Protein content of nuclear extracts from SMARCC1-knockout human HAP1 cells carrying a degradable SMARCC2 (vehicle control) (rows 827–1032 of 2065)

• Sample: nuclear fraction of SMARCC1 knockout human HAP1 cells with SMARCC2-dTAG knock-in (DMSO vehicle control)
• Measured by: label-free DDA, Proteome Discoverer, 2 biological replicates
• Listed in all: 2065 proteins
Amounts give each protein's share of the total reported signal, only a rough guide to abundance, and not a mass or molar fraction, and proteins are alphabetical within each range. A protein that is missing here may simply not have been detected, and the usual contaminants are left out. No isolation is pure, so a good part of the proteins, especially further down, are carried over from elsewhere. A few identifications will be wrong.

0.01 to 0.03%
{"gene_name": "ABCE1", "description": "ATP-binding cassette sub-family E member 1"}
{"gene_name": "ABLIM1", "description": "Actin-binding LIM protein 1"}
{"gene_name": "ADD1", "description": "Alpha-adducin"}
{"gene_name": "AHCTF1", "description": "Protein ELYS"}
{"gene_name": "AKAP8", "description": "A-kinase anchor protein 8"}
{"gene_name": "ANAPC7", "description": "Anaphase-promoting complex subunit 7"}
{"gene_name": "AP2A1", "description": "AP-2 complex subunit alpha-1"}
{"gene_name": "ARID3B", "description": "AT-rich interactive domain-containing protein 3B"}
{"gene_name": "BMS1", "description": "Ribosome biogenesis protein BMS1 homolog"}
{"gene_name": "BUD13", "description": "BUD13 homolog"}
{"gene_name": "CBX5", "description": "Chromobox protein homolog 5"}
{"gene_name": "CDC27", "description": "Cell division cycle protein 27 homolog"}
{"gene_name": "CDC40", "description": "Pre-mRNA-processing factor 17"}
{"gene_name": "CDK7", "description": "Cyclin-dependent kinase 7"}
{"gene_name": "CDK9", "description": "Cyclin-dependent kinase 9"}
{"gene_name": "CENPV", "description": "Centromere protein V"}
{"gene_name": "CFL2", "description": "Cofilin-2"}
{"gene_name": "CGGBP1", "description": "CGG triplet repeat-binding protein 1"}
{"gene_name": "CMSS1", "description": "Protein CMSS1"}
{"gene_name": "COX5A", "description": "Cytochrome c oxidase subunit 5A, mitochondrial"}
{"gene_name": "COX6B1", "description": "Cytochrome c oxidase subunit 6B1"}
{"gene_name": "COX6C", "description": "Cytochrome c oxidase subunit 6C"}
{"gene_name": "CRMP1", "description": "Dihydropyrimidinase-related protein 1"}
{"gene_name": "CTBP1", "description": "C-terminal-binding protein 1"}
{"gene_name": "CTNNB1", "description": "Catenin beta-1"}
{"gene_name": "CYC1", "description": "Cytochrome c1, heme protein, mitochondrial"}
{"gene_name": "DARS1", "description": "Aspartate--tRNA ligase, cytoplasmic"}
{"gene_name": "DBNL", "description": "Drebrin-like protein"}
{"gene_name": "DDX54", "description": "ATP-dependent RNA helicase DDX54"}
{"gene_name": "DHX37", "description": "Probable ATP-dependent RNA helicase DHX37"}
{"gene_name": "DPYSL5", "description": "Dihydropyrimidinase-related protein 5"}
{"gene_name": "EBP", "description": "3-beta-hydroxysteroid-Delta(8),Delta(7)-isomerase"}
{"gene_name": "EDC4", "description": "Enhancer of mRNA-decapping protein 4"}
{"gene_name": "EEF1D", "description": "Elongation factor 1-delta"}
{"gene_name": "ELOC", "description": "Elongin-C"}
{"gene_name": "ENO1", "description": "Alpha-enolase"}
{"gene_name": "EPRS1", "description": "Bifunctional glutamate/proline--tRNA ligase"}
{"gene_name": "EXOSC3", "description": "Exosome complex component RRP40"}
{"gene_name": "G3BP1", "description": "Ras GTPase-activating protein-binding protein 1"}
{"gene_name": "GNB1", "description": "Guanine nucleotide-binding protein G(I)/G(S)/G(T) subunit beta-1"}
{"gene_name": "GPATCH4", "description": "G patch domain-containing protein 4"}
{"gene_name": "GTF3C5", "description": "General transcription factor 3C polypeptide 5"}
{"gene_name": "H1-3", "description": "Histone H1.3"}
{"gene_name": "HCCS", "description": "Holocytochrome c-type synthase"}
{"gene_name": "HMGA2", "description": "High mobility group protein HMGI-C"}
{"gene_name": "HNRNPLL", "description": "Heterogeneous nuclear ribonucleoprotein L-like"}
{"gene_name": "HSP90B1", "description": "Endoplasmin"}
{"gene_name": "HSPB1", "description": "Heat shock protein beta-1"}
{"gene_name": "ISY1", "description": "Pre-mRNA-splicing factor ISY1 homolog"}
{"gene_name": "KIF22", "description": "Kinesin-like protein KIF22"}
{"gene_name": "KIF5B", "description": "Kinesin-1 heavy chain"}
{"gene_name": "KMT2A", "description": "Histone-lysine N-methyltransferase 2A"}
{"gene_name": "KRR1", "description": "KRR1 small subunit processome component homolog"}
{"gene_name": "LMAN1", "description": "Protein ERGIC-53"}
{"gene_name": "LMNA", "description": "Prelamin-A/C"}
{"gene_name": "LRRFIP2", "description": "Leucine-rich repeat flightless-interacting protein 2"}
{"gene_name": "LUC7L2", "description": "Putative RNA-binding protein Luc7-like 2"}
{"gene_name": "MAP7D1", "description": "MAP7 domain-containing protein 1"}
{"gene_name": "MECP2", "description": "Methyl-CpG-binding protein 2"}
{"gene_name": "MORF4L1", "description": "Mortality factor 4-like protein 1"}
{"gene_name": "MORF4L2", "description": "Mortality factor 4-like protein 2"}
{"gene_name": "MRPS18B", "description": "Small ribosomal subunit protein mS40"}
{"gene_name": "MRPS23", "description": "Small ribosomal subunit protein mS23"}
{"gene_name": "MRTO4", "description": "mRNA turnover protein 4 homolog"}
{"gene_name": "MSH6", "description": "DNA mismatch repair protein Msh6"}
{"gene_name": "MT-CO2", "description": "Cytochrome c oxidase subunit 2"}
{"gene_name": "MTHFD1", "description": "C-1-tetrahydrofolate synthase, cytoplasmic"}
{"gene_name": "MYO18A", "description": "Unconventional myosin-XVIIIa"}
{"gene_name": "NAPA", "description": "Alpha-soluble NSF attachment protein"}
{"gene_name": "NCBP3", "description": "Nuclear cap-binding protein subunit 3"}
{"gene_name": "NDUFA4", "description": "Cytochrome c oxidase subunit NDUFA4"}
{"gene_name": "NDUFB11", "description": "NADH dehydrogenase [ubiquinone] 1 beta subcomplex subunit 11, mitochondrial"}
{"gene_name": "NDUFS2", "description": "NADH dehydrogenase [ubiquinone] iron-sulfur protein 2, mitochondrial"}
{"gene_name": "NHERF2", "description": "Na(+)/H(+) exchange regulatory cofactor NHE-RF2"}
{"gene_name": "NOC4L", "description": "Nucleolar complex protein 4 homolog"}
{"gene_name": "NOL9", "description": "Polynucleotide 5'-hydroxyl-kinase NOL9"}
{"gene_name": "NOM1", "description": "Nucleolar MIF4G domain-containing protein 1"}
{"gene_name": "NSD2", "description": "Histone-lysine N-methyltransferase NSD2"}
{"gene_name": "PABPC4", "description": "Polyadenylate-binding protein 4"}
{"gene_name": "PAXBP1", "description": "PAX3- and PAX7-binding protein 1"}
{"gene_name": "PCF11", "description": "Pre-mRNA cleavage complex 2 protein Pcf11"}
{"gene_name": "PCM1", "description": "Pericentriolar material 1 protein"}
{"gene_name": "PKM", "description": "Pyruvate kinase PKM"}
{"gene_name": "PNPT1", "description": "Polyribonucleotide nucleotidyltransferase 1, mitochondrial"}
{"gene_name": "POLR1F", "description": "DNA-directed RNA polymerase I subunit RPA43"}
{"gene_name": "POLR2A", "description": "DNA-directed RNA polymerase II subunit RPB1"}
{"gene_name": "PPIL1", "description": "Peptidyl-prolyl cis-trans isomerase-like 1"}
{"gene_name": "PRPF38A", "description": "Pre-mRNA-splicing factor 38A"}
{"gene_name": "PSRC1", "description": "Proline/serine-rich coiled-coil protein 1"}
{"gene_name": "PYCR2", "description": "Pyrroline-5-carboxylate reductase 2"}
{"gene_name": "RAB5C", "description": "Ras-related protein Rab-5C"}
{"gene_name": "RAB7A", "description": "Ras-related protein Rab-7a"}
{"gene_name": "RAC1", "description": "Ras-related C3 botulinum toxin substrate 1"}
{"gene_name": "RAD23B", "description": "UV excision repair protein RAD23 homolog B"}
{"gene_name": "RARS1", "description": "Arginine--tRNA ligase, cytoplasmic"}
{"gene_name": "RBBP5", "description": "Retinoblastoma-binding protein 5"}
{"gene_name": "RBBP7", "description": "Histone-binding protein RBBP7"}
{"gene_name": "RBM42", "description": "RNA-binding protein 42"}
{"gene_name": "RNF2", "description": "E3 ubiquitin-protein ligase RING2"}
{"gene_name": "RPP30", "description": "Ribonuclease P protein subunit p30"}
{"gene_name": "RPRD2", "description": "Regulation of nuclear pre-mRNA domain-containing protein 2"}
{"gene_name": "RPS26", "description": "Small ribosomal subunit protein eS26"}
{"gene_name": "RRP8", "description": "Ribosomal RNA-processing protein 8"}
{"gene_name": "SDAD1", "description": "Protein SDA1 homolog"}
{"gene_name": "SEPTIN6", "description": "Septin-6"}
{"gene_name": "SF3B4", "description": "Splicing factor 3B subunit 4"}
{"gene_name": "SF3B6", "description": "Splicing factor 3B subunit 6"}
{"gene_name": "SKIC8", "description": "Superkiller complex protein 8"}
{"gene_name": "SLC25A1", "description": "Tricarboxylate transport protein, mitochondrial"}
{"gene_name": "SLC25A11", "description": "Mitochondrial 2-oxoglutarate/malate carrier protein"}
{"gene_name": "SLC25A13", "description": "Electrogenic aspartate/glutamate antiporter SLC25A13, mitochondrial"}
{"gene_name": "SMARCA4", "description": "SWI/SNF-related matrix-associated actin-dependent regulator of chromatin subfamily A member 4"}
{"gene_name": "SMARCC2", "description": "SWI/SNF complex subunit SMARCC2"}
{"gene_name": "SPEN", "description": "Msx2-interacting protein"}
{"gene_name": "STT3A", "description": "Dolichyl-diphosphooligosaccharide--protein glycosyltransferase subunit STT3A"}
{"gene_name": "SUMO1", "description": "Small ubiquitin-related modifier 1"}
{"gene_name": "SUMO2", "description": "Small ubiquitin-related modifier 2"}
{"gene_name": "TASOR", "description": "Protein TASOR"}
{"gene_name": "TBL2", "description": "Transducin beta-like protein 2"}
{"gene_name": "THYN1", "description": "Thymocyte nuclear protein 1"}
{"gene_name": "TMED10", "description": "Transmembrane emp24 domain-containing protein 10"}
{"gene_name": "TMED9", "description": "Transmembrane emp24 domain-containing protein 9"}
{"gene_name": "TMEM33", "description": "Transmembrane protein 33"}
{"gene_name": "TOX4", "description": "TOX high mobility group box family member 4"}
{"gene_name": "TUBB2B", "description": "Tubulin beta-2B chain"}
{"gene_name": "UPF3B", "description": "Regulator of nonsense transcripts 3B"}
{"gene_name": "UQCRFS1", "description": "Cytochrome b-c1 complex subunit Rieske, mitochondrial"}
{"gene_name": "WDR43", "description": "WD repeat-containing protein 43"}
{"gene_name": "YY1", "description": "Transcriptional repressor protein YY1"}
{"gene_name": "ZC3HAV1", "description": "Zinc finger CCCH-type antiviral protein 1"}
{"gene_name": "ZNF106", "description": "Zinc finger protein 106"}
{"gene_name": "ZNF318", "description": "Zinc finger protein 318"}

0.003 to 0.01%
{"gene": "AATF", "protein": "Protein AATF"}
{"gene": "ARPC3", "protein": "Actin-related protein 2/3 complex subunit 3"}
{"gene": "ATP5F1EP2", "protein": "ATP synthase subunit epsilon-like protein, mitochondrial"}
{"gene": "CDC23", "protein": "Cell division cycle protein 23 homolog"}
{"gene": "CEP131", "protein": "Centrosomal protein of 131 kDa"}
{"gene": "CHCHD3", "protein": "MICOS complex subunit MIC19"}
{"gene": "CPSF4", "protein": "Cleavage and polyadenylation specificity factor subunit 4"}
{"gene": "CS", "protein": "Citrate synthase, mitochondrial"}
{"gene": "CSNK1A1", "protein": "Casein kinase I isoform alpha"}
{"gene": "EED", "protein": "Polycomb protein EED"}
{"gene": "EEF1B2", "protein": "Elongation factor 1-beta"}
{"gene": "EIF4G1", "protein": "Eukaryotic translation initiation factor 4 gamma 1"}
{"gene": "EIF4G2", "protein": "Eukaryotic translation initiation factor 4 gamma 2"}
{"gene": "EMG1", "protein": "Ribosomal RNA small subunit methyltransferase NEP1"}
{"gene": "EP400", "protein": "E1A-binding protein p400"}
{"gene": "EPB41L5", "protein": "Band 4.1-like protein 5"}
{"gene": "ETF1", "protein": "Eukaryotic peptide chain release factor subunit 1"}
{"gene": "FLOT1", "protein": "Flotillin-1"}
{"gene": "FXR2", "protein": "RNA-binding protein FXR2"}
{"gene": "H2AZ2", "protein": "Histone H2A.V"}
{"gene": "H2BC20P", "protein": "Putative histone H2B type 2-C"}
{"gene": "IARS1", "protein": "Isoleucine--tRNA ligase, cytoplasmic"}
{"gene": "INTS7", "protein": "Integrator complex subunit 7"}
{"gene": "LACTB", "protein": "Serine beta-lactamase-like protein LACTB, mitochondrial"}
{"gene": "LRCH2", "protein": "Leucine-rich repeat and calponin homology domain-containing protein 2"}
{"gene": "LSM7", "protein": "U6 snRNA-associated Sm-like protein LSm7"}
{"gene": "METAP1", "protein": "Methionine aminopeptidase 1"}
{"gene": "MMTAG2", "protein": "Multiple myeloma tumor-associated protein 2"}
{"gene": "MOV10", "protein": "Helicase MOV-10"}
{"gene": "MRPS6", "protein": "Small ribosomal subunit protein bS6m"}
{"gene": "NCBP2", "protein": "Nuclear cap-binding protein subunit 2"}
{"gene": "NDUFS3", "protein": "NADH dehydrogenase [ubiquinone] iron-sulfur protein 3, mitochondrial"}
{"gene": "NIFK", "protein": "MKI67 FHA domain-interacting nucleolar phosphoprotein"}
{"gene": "NOL11", "protein": "Nucleolar protein 11"}
{"gene": "NSD3", "protein": "Histone-lysine N-methyltransferase NSD3"}
{"gene": "NSUN5", "protein": "28S rRNA (cytosine-C(5))-methyltransferase"}
{"gene": "PARN", "protein": "Poly(A)-specific ribonuclease PARN"}
{"gene": "PDS5B", "protein": "Sister chromatid cohesion protein PDS5 homolog B"}
{"gene": "PIN4", "protein": "Peptidyl-prolyl cis-trans isomerase NIMA-interacting 4"}
{"gene": "POLA1", "protein": "DNA polymerase alpha catalytic subunit"}
{"gene": "POLR2B", "protein": "DNA-directed RNA polymerase II subunit RPB2"}
{"gene": "PPHLN1", "protein": "Periphilin-1"}
{"gene": "PPIE", "protein": "Peptidyl-prolyl cis-trans isomerase E"}
{"gene": "PPP1R8", "protein": "Nuclear inhibitor of protein phosphatase 1"}
{"gene": "PRRC2A", "protein": "Protein PRRC2A"}
{"gene": "PTCD3", "protein": "Small ribosomal subunit protein mS39"}
{"gene": "PWP2", "protein": "Periodic tryptophan protein 2 homolog"}
{"gene": "RBMXL1", "protein": "RNA binding motif protein, X-linked-like-1"}
{"gene": "RRP15", "protein": "RRP15-like protein"}
{"gene": "SEPTIN8", "protein": "Septin-8"}
{"gene": "SLC16A1", "protein": "Monocarboxylate transporter 1"}
{"gene": "SLC25A4", "protein": "ADP/ATP translocase 1"}
{"gene": "SLC7A5", "protein": "Large neutral amino acids transporter small subunit 1"}
{"gene": "SPOUT1", "protein": "28S rRNA (uridine-N(3))-methyltransferase"}
{"gene": "SPTY2D1", "protein": "Protein SPT2 homolog"}
{"gene": "SRFBP1", "protein": "Serum response factor-binding protein 1"}
{"gene": "SRP72", "protein": "Signal recognition particle subunit SRP72"}
{"gene": "SRPRA", "protein": "Signal recognition particle receptor subunit alpha"}
{"gene": "SRPRB", "protein": "Signal recognition particle receptor subunit beta"}
{"gene": "SRSF4", "protein": "Serine/arginine-rich splicing factor 4"}
{"gene": "STAU1", "protein": "Double-stranded RNA-binding protein Staufen homolog 1"}
{"gene": "TERF2IP", "protein": "Telomeric repeat-binding factor 2-interacting protein 1"}
{"gene": "TOMM20", "protein": "Mitochondrial import receptor subunit TOM20 homolog"}
{"gene": "TXNL4A", "protein": "Thioredoxin-like protein 4A"}
{"gene": "UBE2NL", "protein": "Putative ubiquitin-conjugating enzyme E2 N-like"}
{"gene": "USP3", "protein": "Ubiquitin carboxyl-terminal hydrolase 3"}
{"gene": "UTP15", "protein": "U3 small nucleolar RNA-associated protein 15 homolog"}
{"gene": "UTRN", "protein": "Utrophin"}
{"gene": "WDHD1", "protein": "WD repeat and HMG-box DNA-binding protein 1"}
{"gene": "WDR82", "protein": "WD repeat-containing protein 82"}
{"gene": "WDR83", "protein": "WD repeat domain-containing protein 83"}
{"gene": "YWHAB", "protein": "14-3-3 protein beta/alpha"}
{"gene": "ZMYM2", "protein": "Zinc finger MYM-type protein 2"}
{"gene": "ZMYND8", "protein": "MYND-type zinc finger-containing chromatin reader ZMYND8"}